**Protein kinase domain-containing protein (CAMK1D) in Gallus gallus**

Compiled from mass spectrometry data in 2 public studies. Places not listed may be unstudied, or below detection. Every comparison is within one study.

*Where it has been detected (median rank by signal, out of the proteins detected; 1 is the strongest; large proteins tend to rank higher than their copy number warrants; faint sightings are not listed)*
brain	#2200 of 6300 (1 study)
chondrogenic micromass culture	#4100 of 5900 (1 study)

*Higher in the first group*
day 6 vs day 1 of chondrogenic culture [chondrogenic micromass cultures from chicken embryonic limb bud chondroprogenitor cells]: 2.1× (n=3)